**RPN9 (Proteasome regulatory particle lid subunit), Candida albicans**

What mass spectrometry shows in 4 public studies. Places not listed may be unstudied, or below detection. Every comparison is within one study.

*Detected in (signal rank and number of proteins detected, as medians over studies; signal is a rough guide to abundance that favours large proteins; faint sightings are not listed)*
- cultured cells  rank 830 of 3600 (3 studies, 600 to 930)
- bone marrow-derived macrophages (Mus musculus with Candida albicans)  rank 3300 of 9300 (1 study)

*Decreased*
- Candida albicans SC5314 cells; Spider medium vs YNB minimal medium: 1.7-fold (n=4)